**Saccharomyces cerevisiae CWC22, Pre-mRNA-splicing factor CWC22**

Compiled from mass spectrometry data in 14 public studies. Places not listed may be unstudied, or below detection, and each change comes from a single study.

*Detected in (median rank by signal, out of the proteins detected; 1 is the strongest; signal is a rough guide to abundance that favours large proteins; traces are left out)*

cultured cells	#2300 of 3800 (10 studies, middle half 2000 to 2600)

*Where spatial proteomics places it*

nucleus	yeast cells

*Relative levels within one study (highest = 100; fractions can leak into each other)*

fractions of cultured cells: ER membranes, Rtn1 immunoisolation 100, crude membranes 52, carbonate-washed membranes 34, whole 31

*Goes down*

nocodazole mitotic arrest (90 min) vs early S-phase (30 min) after release from G1 [W303 Saccharomyces cerevisiae cells synchronized in G1 with alpha factor and released]: 1.9x (n=3)

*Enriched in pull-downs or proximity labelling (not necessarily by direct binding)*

DestniID-Odc1 proximity labeling vs empty-vector control [streptavidin pull-downs of desthiobiotin-labeled proteins from Saccharomyces cerevisiae cells]: quantified only in DestniID-Odc1 (n=3)

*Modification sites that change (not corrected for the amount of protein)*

S538 phosphorylation (P53333): nitrogen starvation vs exponential growth, wild type [Saccharomyces cerevisiae wild-type cells grown in synthetic dextrose complete medium]: 2x higher (n=6)
S540 phosphorylation (P53333): 8 days of starvation vs exponential growth, both untreated [Saccharomyces cerevisiae cells grown in SD medium]: 2.9x higher (n=3)